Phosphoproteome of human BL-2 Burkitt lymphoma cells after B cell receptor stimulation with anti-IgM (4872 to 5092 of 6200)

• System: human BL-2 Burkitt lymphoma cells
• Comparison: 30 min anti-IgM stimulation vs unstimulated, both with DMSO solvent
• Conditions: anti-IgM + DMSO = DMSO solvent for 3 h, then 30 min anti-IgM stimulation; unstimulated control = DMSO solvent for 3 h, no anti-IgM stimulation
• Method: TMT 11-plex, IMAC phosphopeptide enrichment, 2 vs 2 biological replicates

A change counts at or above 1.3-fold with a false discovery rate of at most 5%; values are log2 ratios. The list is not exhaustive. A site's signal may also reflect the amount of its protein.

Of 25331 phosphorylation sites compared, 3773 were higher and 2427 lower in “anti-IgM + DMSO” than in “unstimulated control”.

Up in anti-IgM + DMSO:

| Symbol | Site | Accession | Log2 ratio |
| --- | --- | --- | --- |
| PLCG2 | S871 | P16885 | +0.7 |
| COBLL1 | S917 | Q53SF7 | +0.7 |
| SASH3 | S38 | O75995 | +0.7 |
| WASHC4 | S7 | Q2M389 | +0.7 |
| EEF2 | Y373 | P13639 | +0.7 |
| NIPBL | S1042 | Q6KC79 | +0.7 |
| CDCA5 | S107 | Q96FF9 | +0.7 |
| CDKN2AIP | S152 | Q9NXV6 | +0.7 |
| SCRIB | T475 | Q14160 | +0.7 |
| ITPKB | S120 | P27987 | +0.7 |
| MYO9B | S1405 | Q13459 | +0.7 |
| MAST4 | S1779 | O15021 | +0.7 |
| IBTK | S990 and/or S1004 | Q9P2D0 | +0.7 |
| SKA3 | S124 | Q8IX90 | +0.7 |
| STRIP1 | S63 | Q5VSL9 | +0.7 |
| CRACR2A | S19 | Q9BSW2 | +0.7 |
| MARK2 | S40 | Q7KZI7 | +0.7 |
| NKRF | S35 | O15226 | +0.7 |
| HSH2D | S276 | Q96JZ2 | +0.7 |
| RTN4 | S7 | Q9NQC3 | +0.7 |
| CCDC88A | S1587 | Q3V6T2 | +0.7 |
| DENND5B | S833 | Q6ZUT9 | +0.7 |
| CARMIL1 | S869 | Q5VZK9 | +0.7 |
| WIZ | S1012 | O95785 | +0.7 |
| NEK9 | S869 | Q8TD19 | +0.7 |
| OSBPL5 | S88 | Q9H0X9 | +0.7 |
| RELB | S573 | Q01201 | +0.7 |
| SUPT20H | S492 | Q8NEM7 | +0.7 |
| IL16 | S966 | Q14005 | +0.7 |
| PRPF8 | Y2062 | Q6P2Q9 | +0.7 |
| RAB3GAP2 | S31 | Q9H2M9 | +0.7 |
| KIF2A | T97 | O00139 | +0.7 |
| SNX11 | S246 | Q9Y5W9 | +0.7 |
| SENP2 | S123 | Q9HC62 | +0.7 |
| MAP3K1 | S1026 | Q13233 | +0.7 |
| VPS13D | S2436 | Q5THJ4 | +0.7 |
| CCDC6 | S240 | Q16204 | +0.7 |
| RPRD2 | S614 | Q5VT52 | +0.7 |
| ZNF687 | S1117 | Q8N1G0 | +0.7 |
| PDS5B | T1255 | Q9NTI5 | +0.7 |
| BNIP1 | S136 | Q12981 | +0.7 |
| SGTA | S305 | O43765 | +0.7 |
| SASH3 | S42 | O75995 | +0.7 |
| IWS1 | S720 | Q96ST2 | +0.7 |
| MIEF1 | S64 | Q9NQG6 | +0.7 |
| MCM10 | S262 | Q7L590 | +0.7 |
| UVRAG | S689 | Q9P2Y5 | +0.7 |
| YTHDF2 | S39 | Q9Y5A9 | +0.7 |
| SH2D3A | S145 | Q9BRG2 | +0.7 |
| SPATA2 | S253 | Q9UM82 | +0.7 |
| ZNF608 | S473 | Q9ULD9 | +0.7 |
| GSK3B | S9 | P49841 | +0.7 |
| PDCD4 | S71 | Q53EL6 | +0.7 |
| TMEM237 | S106 | Q96Q45 | +0.7 |
| VDAC2 | T68 | P45880 | +0.7 |
| SPIDR | S15 | Q14159 | +0.7 |
| APBB2 | S341 | Q92870 | +0.7 |
| POLR3C | S205 | Q9BUI4 | +0.7 |
| AVL9 | S244 | Q8NBF6 | +0.7 |
| SUN2 | S12 | Q9UH99 | +0.7 |
| WAPL | S443 | Q7Z5K2 | +0.7 |
| CDC25C | S168 | P30307 | +0.7 |
| FBXO5 | S336 | Q9UKT4 | +0.7 |
| CEP131 | S798 | Q9UPN4 | +0.7 |
| DPH7 | S353 | Q9BTV6 | +0.7 |
| TASOR2 | S219 | Q5VWN6 | +0.7 |
| LAMTOR1 | S42 | Q6IAA8 | +0.7 |
| KIF11 | S39 | P52732 | +0.7 |
| TNRC6B | S592 | Q9UPQ9 | +0.7 |
| RAB11FIP1 | S300 | Q6WKZ4 | +0.7 |
| PTAFR | S339 | P25105 | +0.7 |
| EML3 | S197 | Q32P44 | +0.7 |
| MTMR3 | S909 | Q13615 | +0.7 |
| YIPF1 | S43 | Q9Y548 | +0.7 |
| FCHO1 | T396 | O14526 | +0.7 |
| PRDX6 | T177 | P30041 | +0.7 |
| USP5 | T623 | P45974 | +0.7 |
| ZNF687 | S495 | Q8N1G0 | +0.7 |
| SH3PXD2A | S1016 | Q5TCZ1 | +0.7 |
| RAD54L | S38 | Q92698 | +0.7 |
| IKZF3 | S269 | Q9UKT9 | +0.7 |
| SAMSN1 | S34 | Q9NSI8 | +0.7 |
| THOC3 | S273 | Q96J01 | +0.7 |
| CAMK2D | T336 | Q13557 | +0.7 |
| POP1 | S145 | Q99575 | +0.7 |
| SERF2 | S41 | P84101 | +0.7 |
| TACC3 | S71 | Q9Y6A5 | +0.6 |
| BIRC6 | S3949 | Q9NR09 | +0.6 |
| GIGYF2 | S30 | Q6Y7W6 | +0.6 |
| ZNF598 | S479 | Q86UK7 | +0.6 |
| ACTB | Y188 | P60709 | +0.6 |
| HTT | S1874 | P42858 | +0.6 |
| SRP19 | S135 | P09132 | +0.6 |
| CBFA2T3 | S459 | O75081 | +0.6 |
| EEF1B2 | S174 | P24534 | +0.6 |
| BPTF | S1615 | Q12830 | +0.6 |
| METTL13 | S267 | Q8N6R0 | +0.6 |
| PDLIM5 | S362 | Q96HC4 | +0.6 |
| MEN1 | S487 | O00255 | +0.6 |
| USP10 | S370 | Q14694 | +0.6 |
| PPP6R2 | S771 | O75170 | +0.6 |
| NUP88 | S49 | Q99567 | +0.6 |
| ATR | S435 | Q13535 | +0.6 |
| ARHGEF2 | S834 | Q92974 | +0.6 |
| TPRN | S222 | Q4KMQ1 | +0.6 |
| PLCG2 | Y1217 | P16885 | +0.6 |
| NELFA | S363 | Q9H3P2 | +0.6 |
| WDR62 | T50 | O43379 | +0.6 |
| HNRNPA2B1 | Y234 | P22626 | +0.6 |
| FMNL1 | S624 | O95466 | +0.6 |
| STK3 | S385 | Q13188 | +0.6 |
| NMT1 | T71 | P30419 | +0.6 |
| RBM27 | S1020 | Q9P2N5 | +0.6 |
| PLK4 | T423 | O00444 | +0.6 |
| PRKD2 | S236 | Q9BZL6 | +0.6 |
| GAPT | Y93 | Q8N292 | +0.6 |
| SPAST | Y212 | Q9UBP0 | +0.6 |
| CHMP2A | S203 | O43633 | +0.6 |
| PLCG2 | Y482 | P16885 | +0.6 |
| ARHGEF26 | S127 | Q96DR7 | +0.6 |
| DENND4B | S299 | O75064 | +0.6 |
| IKZF3 | Y29 | Q9UKT9 | +0.6 |
| PICALM | S16 | Q13492 | +0.6 |
| DGKZ | S781 | Q13574 | +0.6 |
| SIK1 | S435 | P57059 | +0.6 |
| C9orf40 | S76 | Q8IXQ3 | +0.6 |
| RAB11FIP3 | S52 | O75154 | +0.6 |
| IL10RB | S261 | Q08334 | +0.6 |
| NUP93 | S72 | Q8N1F7 | +0.6 |
| PARG | S137 | Q86W56 | +0.6 |
| RALGAPA1 | S1478 | Q6GYQ0 | +0.6 |
| PIK3AP1 | S642 | Q6ZUJ8 | +0.6 |
| NAB2 | S159 | Q15742 | +0.6 |
| SKA3 | S155 | Q8IX90 | +0.6 |
| CEP170 | T395 | Q5SW79 | +0.6 |
| KIF4A | S801 | O95239 | +0.6 |
| DEPTOR | S260 | Q8TB45 | +0.6 |
| RPS27A | T14 | P62979 | +0.6 |
| HMGN1 | S25 | P05114 | +0.6 |
| FAM83H | S785 | Q6ZRV2 | +0.6 |
| PHF2 | T654 | O75151 | +0.6 |
| ATIC | S387 | P31939 | +0.6 |
| ARHGEF2 | S172 | Q92974 | +0.6 |
| ERF | T357 | P50548 | +0.6 |
| ARFGAP2 | S400 | Q8N6H7 | +0.6 |
| CARD11 | S886 | Q9BXL7 | +0.6 |
| SAMD4B | S628 | Q5PRF9 | +0.6 |
| TNK2 | Y284 | Q07912 | +0.6 |
| SHKBP1 | S662 | Q8TBC3 | +0.6 |
| ZNF551 | T125 | Q7Z340 | +0.6 |
| SEC22B | S164 | O75396 | +0.6 |
| DDX3X | S594 | O00571 | +0.6 |
| PDLIM5 | S134 | Q96HC4 | +0.6 |
| PPP1CA | S22 | P62136 | +0.6 |
| BCL3 | S367 | P20749 | +0.6 |
| NCKAP5 | S459 | O14513 | +0.6 |
| ARHGEF1 | S863 | Q92888 | +0.6 |
| CRTC2 | S433 | Q53ET0 | +0.6 |
| TCOF1 | S160 | Q13428 | +0.6 |
| ATRX | S2379 | P46100 | +0.6 |
| ABLIM1 | S706 | O14639 | +0.6 |
| DNAAF2 | T703 | Q9NVR5 | +0.6 |
| PRRC2C | S2105 | Q9Y520 | +0.6 |
| PDXDC1 | T414 | Q6P996 | +0.6 |
| TRAFD1 | Y558 | O14545 | +0.6 |
| USP25 | T149 | Q9UHP3 | +0.6 |
| NFATC4 | S272 | Q14934 | +0.6 |
| GAB1 | S367 | Q13480 | +0.6 |
| KIF13B | S1379 | Q9NQT8 | +0.6 |
| MAP2 | S833 | P11137 | +0.6 |
| ATXN2L | S678 | Q8WWM7 | +0.6 |
| NUCKS1 | Y26 | Q9H1E3 | +0.6 |
| FERMT3 | Y11 | Q86UX7 | +0.6 |
| ITPKC | S9 | Q96DU7 | +0.6 |
| NUP98 | S1028 | P52948 | +0.6 |
| SHC1 | T393 | P29353 | +0.6 |
| ZBTB45 | Y418 | Q96K62 | +0.6 |
| KIAA1549 | S1349 | Q9HCM3 | +0.6 |
| BLTP3A | S432 | Q6BDS2 | +0.6 |
| PLEKHM2 | S253 | Q8IWE5 | +0.6 |
| PRKD3 | S13 | O94806 | +0.6 |
| TP53BP1 | S366 | Q12888 | +0.6 |
| RPS18 | S2 | P62269 | +0.6 |
| POLQ | S1651 | O75417 | +0.6 |
| HUWE1 | S3753 | Q7Z6Z7 | +0.6 |
| NFATC4 | S311 | Q14934 | +0.6 |
| PRPSAP2 | S124 | O60256 | +0.6 |
| USP15 | S229 | Q9Y4E8 | +0.6 |
| DOT1L | S1243 | Q8TEK3 | +0.6 |
| GIGYF2 | S26 | Q6Y7W6 | +0.6 |
| KDM2B | S795 | Q8NHM5 | +0.6 |
| CSDE1 | S116 | O75534 | +0.6 |
| CHD7 | S2395 | Q9P2D1 | +0.6 |
| MON2 | T1187 | Q7Z3U7 | +0.6 |
| SLC12A2 | S242 | P55011 | +0.6 |
| PRRC2B | S556 | Q5JSZ5 | +0.6 |
| SETD2 | S708 | Q9BYW2 | +0.6 |
| WAC | S12 | Q9BTA9 | +0.6 |
| PEX14 | S232 | O75381 | +0.6 |
| TASOR2 | S675 | Q5VWN6 | +0.6 |
| GKAP1 | S360 | Q5VSY0 | +0.6 |
| CDK14 | T79 | O94921 | +0.6 |
| WDFY1 | S408 | Q8IWB7 | +0.6 |
| OSBPL3 | S262 | Q9H4L5 | +0.6 |
| RAPGEF6 | S644 | Q8TEU7 | +0.6 |
| ALMS1 | S2947 | Q8TCU4 | +0.6 |
| CHD4 | T1540 | Q14839 | +0.6 |
| NCAPD2 | S1333 | Q15021 | +0.6 |
| ALDOA | Y3 | P04075 | +0.6 |
| FOS | S362 | P01100 | +0.6 |
| PABPC1 | Y297 | P11940 | +0.6 |
| PRKD3 | S735 | O94806 | +0.6 |
| BCL9 | S885 | O00512 | +0.6 |
| NFATC2IP | S220 | Q8NCF5 | +0.6 |
| ARHGEF1 | S786 | Q92888 | +0.6 |
| PODXL2 | S570 | Q9NZ53 | +0.6 |
| TRPM7 | T1830 | Q96QT4 | +0.6 |
| RANBP3 | S221 | Q9H6Z4 | +0.6 |
| ARFGAP1 | S376 | Q8N6T3 | +0.6 |
| MSN | S440 | P26038 | +0.6 |
| PCM1 | S1290 | Q15154 | +0.6 |